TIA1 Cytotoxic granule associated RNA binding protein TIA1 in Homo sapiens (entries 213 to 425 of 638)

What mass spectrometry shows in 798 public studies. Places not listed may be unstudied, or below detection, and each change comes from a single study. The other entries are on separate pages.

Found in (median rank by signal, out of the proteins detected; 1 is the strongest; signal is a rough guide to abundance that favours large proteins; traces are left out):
* SK-OV-3 cells [no. 1900 of 4400 (2 studies, 1400 to 2400)]
* frontal lobe [no. 1600 of 3000 (1 study)]
* OCI-AML5 cells [no. 2200 of 5900 (1 study)]
* Hs 578T cells [no. 2200 of 5600 (2 studies, 1600 to 2700)]
* KM12 cells [no. 2400 of 6700 (1 study)]
* Ewing sarcoma xenograft tumors (Homo sapiens with Mus musculus) [no. 2200 of 5600 (1 study)]
* skin fibroblasts [no. 2000 of 4500 (3 studies, 1800 to 2800)]
* endothelial cells [no. 1900 of 4300 (1 study)]
* HFF-1 cells [no. 2500 of 7200 (2 studies, 1800 to 3200)]
* urinary bladder [no. 2000 of 4600 (1 study)]
* Huh7 cells [no. 2500 of 7400 (9 studies, middle half 1900 to 2800)]
* SK-N-BE(2) cells [no. 2400 of 6600 (2 studies, 1500 to 3200)]
* prostate cancer organoids [no. 2500 of 7100 (1 study)]
* CCRF-CEM cells [no. 1800 of 3600 (1 study)]
* pancreatic β-like cell spheroids [no. 1400 of 2400 (1 study)]
* CD4+ CAR-T cells [no. 2100 of 5100 (1 study)]
* OCI-AML2 cells [no. 2300 of 6100 (1 study)]
* KARPAS-45 cells [no. 1700 of 3400 (1 study)]
* induced neurons [no. 2300 of 5900 (5 studies, 940 to 3500)]
* epithelial cells [no. 1600 of 2900 (1 study)]
* IMR-90 cells [no. 2600 of 7500 (1 study)]
* LPS141 cells [no. 2700 of 8200 (1 study)]
* HPB-ALL cells [no. 1700 of 3200 (1 study)]
* B-ALL cells [no. 1300 of 1800 (1 study)]
* U937 cells [no. 2300 of 5800 (5 studies, 1600 to 2700)]
* pancreatic stellate cells [no. 1900 of 4200 (1 study)]
* HBLAK cells [no. 1500 of 2400 (1 study)]
* HEK293T cells [no. 2300 of 5700 (35 studies, middle half 1400 to 2900)]
* T cells [no. 1900 of 4200 (6 studies, 1300 to 2400)]
* NALM-6 cells [no. 2700 of 8100 (1 study)]
* ARPE-19 cells [no. 2400 of 6600 (2 studies, 940 to 3900)]
* iPSC-derived dopaminergic neurons [no. 2800 of 8800 (1 study)]
* SUP-T1 cells [no. 1700 of 3100 (1 study)]
* high-grade glioma [no. 1500 of 2300 (1 study)]
* BJ fibroblasts [no. 1500 of 2500 (1 study)]
* Huh7 cells (Homo sapiens with SARS coronavirus) [no. 2500 of 6500 (1 study)]
* EA.hy926 cells [no. 2700 of 7900 (2 studies, 980 to 4400)]
* melanoma tumor [no. 1600 of 2700 (1 study)]
* pancreatic islets [no. 2300 of 5800 (2 studies, 1700 to 2900)]
* cancer cell lines [no. 2600 of 6900 (2 studies, 1000 to 4100)]
* pelvis bone marrow [no. 2300 of 5500 (1 study)]
* 293T cells [no. 2200 of 5400 (2 studies, 1600 to 2900)]
* PL-21 cells [no. 2300 of 5700 (1 study)]
* activated CD4+ T cells [no. 1800 of 3400 (1 study)]
* jejunal enteroids [no. 2500 of 6700 (1 study)]
* induced regulatory T cells [no. 1800 of 3500 (1 study)]
* intestinal epithelial cell monolayers [no. 2300 of 5500 (1 study)]
* P12-ICHIKAWA cells [no. 1800 of 3300 (1 study)]
* mesenchymal stem cells [no. 2700 of 7500 (1 study)]
* THP-1 macrophages [no. 2100 of 4800 (7 studies, 1500 to 3800)]
* Calu-3 cells [no. 2700 of 7400 (2 studies, 2600 to 2800)]
* naive T cells [no. 2300 of 5400 (1 study)]
* H441 cells [no. 2700 of 7700 (2 studies, 2300 to 3200)]
* KM12L4a cells [no. 2300 of 5600 (1 study)]
* TEX cells [no. 2600 of 6800 (1 study)]
* blood neutrophils [no. 2000 of 4000 (6 studies, 1500 to 2900)]
* breast [no. 2500 of 6600 (2 studies)]
* cerebellum [no. 2000 of 3900 (1 study)]
* A431 cells [no. 2800 of 7900 (3 studies, 1700 to 3500)]
* lung [no. 3100 of 9800 (2 studies, 3000 to 3200)]
* T47D cells [no. 2200 of 4800 (3 studies, 2100 to 3900)]
* MEG-01 cells [no. 2700 of 7300 (2 studies, 2400 to 3000)]
* chronic lymphocytic leukemia cells [no. 1700 of 3000 (1 study)]
* breast cell lines [no. 1500 of 2300 (1 study)]
* naive pluripotent stem cells [no. 2100 of 4300 (1 study)]
* SeAx cells [no. 1900 of 3500 (1 study)]
* A549 cells (Homo sapiens with Human adenovirus C serotype 5) [no. 2400 of 5600 (1 study)]
* peripheral blood AML blasts [no. 2400 of 5500 (1 study)]
* LNCaP cells [no. 2600 of 6400 (4 studies, 1400 to 3900)]
* CD8+ T cell clones [no. 1700 of 2800 (1 study)]
* brain [no. 2400 of 5500 (2 studies, 1300 to 3500)]
* organotypic epidermis [no. 2600 of 6700 (1 study)]
* Huh7 cells (Homo sapiens with Severe acute respiratory syndrome coronavirus 2) [no. 2800 of 7600 (1 study)]
* HCC1937 cells [no. 2100 of 4100 (1 study)]
* RPMI-8226 cells [no. 2500 of 6200 (2 studies, 2100 to 3000)]
* MDA-MB-231 cells [no. 2500 of 5900 (5 studies, 580 to 5700)]
* SW1990 cells [no. 2700 of 7000 (1 study)]
* liver [no. 2600 of 6600 (2 studies, 2300 to 3000)]
* Calu-3 cells (Homo sapiens with Severe acute respiratory syndrome coronavirus 2) [no. 2800 of 7400 (3 studies, 2700 to 4600)]
* HUVEC [no. 2600 of 6500 (5 studies, 1000 to 3600)]
* Caco-2 cells (Homo sapiens with Severe acute respiratory syndrome coronavirus 2) [no. 2600 of 6300 (2 studies, 2300 to 2800)]
* iPSC-derived astrocytes [no. 2700 of 6800 (2 studies, 2500 to 2900)]
* neutrophils [no. 2100 of 3900 (2 studies, 1800 to 2300)]
* U2OS cells [no. 2400 of 5400 (15 studies, middle half 2200 to 3000)]
* MM6 cells [no. 2500 of 5900 (1 study)]
* THP-1 cells [no. 2600 of 6000 (11 studies, middle half 2200 to 2800)]
* 293T cells (Homo sapiens with Severe acute respiratory syndrome coronavirus 2) [no. 2900 of 7600 (1 study)]
* SW48 cells [no. 1900 of 3400 (1 study)]
* pericytes (Homo sapiens with Human immunodeficiency virus 1 with Severe acute respiratory syndrome coronavirus 2) [no. 2700 of 6500 (1 study)]
* AML cells [no. 2500 of 5800 (4 studies, 1100 to 4000)]
* enteroids [no. 2600 of 6300 (1 study)]
* glioblastoma cells [no. 2700 of 6400 (5 studies, 1200 to 3600)]
* HSB-2 cells [no. 1900 of 3300 (1 study)]
* vertebra bone marrow [no. 2500 of 5400 (1 study)]
* ACH-3P cells [no. 1700 of 2600 (1 study)]
* pericytes (Homo sapiens with Severe acute respiratory syndrome coronavirus 2) [no. 2700 of 6500 (1 study)]
* skin-derived mast cells [no. 2100 of 4100 (1 study)]
* NCI-H1975 cells [no. 2500 of 5500 (2 studies, 1600 to 3300)]
* ovarian tumor [no. 2900 of 7300 (3 studies, 2100 to 3100)]
* neuroepithelial stem cells [no. 1900 of 3200 (1 study)]
* LM3 cells [no. 2500 of 5300 (1 study)]
* mature monocyte-derived dendritic cells (Homo sapiens with human herpesvirus 1) [no. 2100 of 3800 (1 study)]
* MOLT-16 cells [no. 2000 of 3400 (1 study)]
* NCI-H838 cells [no. 1900 of 3100 (1 study)]
* KMS-34 cells [no. 2300 of 4700 (1 study)]
* mature monocyte-derived dendritic cells [no. 2100 of 3800 (1 study)]
* NB4 cells [no. 2600 of 6000 (1 study)]
* PEER cells [no. 2000 of 3400 (1 study)]
* OCI-AML3 cells [no. 2400 of 5100 (2 studies, 2000 to 2800)]
* CD34+ hematopoietic stem/progenitor cells [no. 2800 of 7000 (1 study)]
* HEL92.1.7 cells [no. 2600 of 5800 (1 study)]
* lung microvascular endothelial cells [no. 2300 of 4600 (1 study)]
* proximal tubular epithelial cells [no. 2700 of 6400 (1 study)]
* SKM-1 cells [no. 2700 of 6000 (1 study)]
* fibroblasts [no. 2300 of 4700 (4 studies, 1600 to 2900)]
* T2 cells [no. 2400 of 4700 (1 study)]
* Expi293F cells [no. 2000 of 3400 (1 study)]
* 1BR3-hTERT cells [no. 3000 of 7400 (1 study)]
* SW480 cells [no. 3000 of 7400 (6 studies, 950 to 4000)]
* skeletal muscle [no. 2300 of 4400 (2 studies, 2200 to 2400)]
* myotubes [no. 2400 of 4800 (1 study)]
* PLB-985 cells [no. 2700 of 5900 (1 study)]
* AC16 cells (Homo sapiens with Severe acute respiratory syndrome coronavirus 2) [no. 2300 of 4400 (1 study)]
* HCT-15 cells [no. 2600 of 5400 (1 study)]
* RKO cells [no. 2800 of 6500 (6 studies, 790 to 4200)]
* retinal pigment epithelium [no. 3000 of 7100 (1 study)]
* monocyte-derived macrophages [no. 2700 of 5800 (5 studies, 1500 to 4700)]
* LS180 cells [no. 3700 of 11000 (1 study)]
* HFFF-TERT fibroblasts (Homo sapiens with Vaccinia virus) [no. 3000 of 6900 (2 studies, 2600 to 3300)]
* HFFF-TERT fibroblasts [no. 3000 of 6900 (2 studies, 2500 to 3400)]
* monocyte-derived mature dendritic cells [no. 2200 of 3900 (1 study)]
* iPSC-derived macrophages [no. 3000 of 7200 (2 studies, 2400 to 3600)]
* THP-1 cells (Homo sapiens with Semliki Forest virus) [no. 2500 of 4900 (1 study)]
* SD-1 cells [no. 2700 of 5700 (1 study)]
* microglia [no. 3100 of 7200 (1 study)]
* 451Lu cells [no. 2300 of 4000 (1 study)]
* monocyte-derived mature dendritic cells (Homo sapiens with Human alphaherpesvirus 1) [no. 2300 of 3900 (1 study)]
* vertebra [no. 2700 of 5700 (1 study)]
* iPSC-derived retinal pigment epithelium [no. 3100 of 7600 (1 study)]
* cortical organoids [no. 2500 of 4800 (3 studies, 1700 to 3400)]
* A549-ACE2 cells (Homo sapiens with Severe acute respiratory syndrome coronavirus 2) [no. 2700 of 5400 (2 studies, 1700 to 3600)]
* exocrine pancreas [no. 3000 of 6700 (1 study)]
* H1299 cells [no. 3100 of 7300 (3 studies, 920 to 3200)]
* pancreas [no. 2900 of 6200 (3 studies, 800 to 3200)]
* Hep3B2.1-7 cells [no. 3000 of 6600 (1 study)]
* peripheral blood leukocytes [no. 2300 of 4100 (1 study)]
* platelets [no. 2200 of 3800 (2 studies)]
* MNT-1 cells [no. 2800 of 5800 (2 studies, 1900 to 3600)]
* spleen [no. 2100 of 3200 (1 study)]
* hTERT RPE-1 cells [no. 3200 of 7800 (2 studies, 2900 to 3500)]
* Kasumi-1 cells [no. 2800 of 5900 (1 study)]
* Mono-Mac-6 cells [no. 2800 of 6000 (1 study)]
* VCaP cells [no. 3100 of 7100 (1 study)]
* H460 cells [no. 3000 of 6500 (1 study)]
* patient-derived glioblastoma cells [no. 2400 of 4100 (1 study)]
* SET-2 cells [no. 2800 of 5900 (1 study)]
* LX-2 cells [no. 3200 of 7300 (2 studies, 2700 to 3600)]
* SW620 cells [no. 3000 of 6700 (4 studies, 1900 to 3800)]
* RCC4 cells [no. 2900 of 6300 (1 study)]
* frontal cortex [no. 2800 of 5500 (2 studies, 2600 to 2900)]
* ALL-SIL cells [no. 2100 of 3300 (1 study)]
* LS174T cells [no. 2200 of 3500 (1 study)]
* A549-ACE2 cells [no. 2800 of 5400 (2 studies, 1700 to 3800)]
* A549 cells [no. 3000 of 6300 (20 studies, middle half 2500 to 3200)]
* pancreatic cancer cell lines [no. 2200 of 3500 (1 study)]
* bone marrow plasma cells [no. 2900 of 5900 (1 study)]
* foreskin fibroblasts [no. 2700 of 5100 (2 studies, 1700 to 3700)]
* dermal lymphatic endothelial cells [no. 2600 of 4600 (1 study)]
* ChiPS4 cells [no. 2300 of 3900 (1 study)]
* BT-549 cells [no. 2900 of 5900 (4 studies, 1500 to 3900)]
* Ramos cells [no. 2500 of 4500 (3 studies, 1100 to 2700)]
* urothelial tumor cells [no. 2300 of 3700 (1 study)]
* T-REx-293 cells [no. 3200 of 7100 (2 studies, 3100 to 3300)]
* A549 cells (Homo sapiens with Simian adenovirus Y25 with Severe acute respiratory syndrome coronavirus 2) [no. 3100 of 6400 (1 study)]
* keratinocytes [no. 2400 of 4000 (3 studies, 2300 to 2600)]
* Panc 10.05 cells [no. 2800 of 5500 (1 study)]
* HEL cells [no. 2900 of 5500 (1 study)]
* Caco-2 cells [no. 2800 of 5200 (3 studies, 1700 to 3100)]
* monocyte-derived mature dendritic cells (Homo sapiens with Human alphaherpesvirus 2) [no. 2400 of 3900 (1 study)]
* CD8+ CAR-T cells [no. 3100 of 6400 (1 study)]
* mature monocyte-derived dendritic cells (Homo sapiens with human herpesvirus 2) [no. 2400 of 3800 (1 study)]
* glioma stem cells [no. 3600 of 8500 (2 studies, 3300 to 3900)]
* N/TERT-1 keratinocytes [no. 3300 of 6900 (1 study)]
* H4 cells [no. 2800 of 5100 (1 study)]
* RPE1 cells [no. 2800 of 5100 (2 studies, 2600 to 3000)]
* SK-MEL-2 cells [no. 3500 of 8000 (1 study)]
* ML-2 cells [no. 3000 of 5800 (1 study)]
* cancer-associated fibroblasts [no. 3300 of 6700 (2 studies, 2700 to 3800)]
* skin [no. 2700 of 4700 (3 studies, 1900 to 3200)]
* stem cell-derived cerebral organoids [no. 3000 of 5600 (1 study)]
* glioblastoma stem cells [no. 2300 of 3400 (1 study)]
* MCF7 and T47D cells [no. 3500 of 7400 (1 study)]
* SiHa cells (Homo sapiens with Human papillomavirus type 16) [no. 2500 of 3900 (1 study)]
* peripheral blood mononuclear cells [no. 3100 of 6100 (4 studies, 2000 to 3400)]
* OVCAR-8 cells [no. 3100 of 6000 (3 studies, 1100 to 3400)]
* Flp-In 293 cells [no. 3500 of 7700 (1 study)]
* jejunal mucosa [no. 3200 of 6400 (1 study)]
* DU145 cells [no. 3200 of 6200 (2 studies, 3000 to 3400)]
* SKOV3-IP1 cells [no. 3200 of 6300 (1 study)]
* SNU-423 cells [no. 3300 of 6600 (1 study)]
* astrocytes (Homo sapiens with Human immunodeficiency virus 1 with Severe acute respiratory syndrome coronavirus 2) [no. 3000 of 5600 (1 study)]
* pancreatic cancer cells [no. 3400 of 7000 (2 studies, 2200 to 4700)]
* OCI-Ly1 cells [no. 3600 of 7900 (1 study)]
* HEK293 Flp-In cells [no. 3800 of 8400 (1 study)]
* HepAD38 cells [no. 2700 of 4400 (1 study)]
* GP2d cells [no. 3200 of 6200 (1 study)]
* HCT116 cells [no. 3300 of 6300 (15 studies, middle half 2200 to 3800)]
* A549 cells (Homo sapiens with Influenza B virus) [no. 3000 of 5300 (1 study)]
* myocardium [no. 3200 of 6000 (1 study)]
* lentoid bodies [no. 3900 of 8700 (1 study)]
* KGN cells [no. 2600 of 4100 (1 study)]
* OECM-1 cells [no. 3400 of 6700 (1 study)]
* HEK293T cells (Homo sapiens with Severe acute respiratory syndrome coronavirus 2) [no. 3000 of 5200 (1 study)]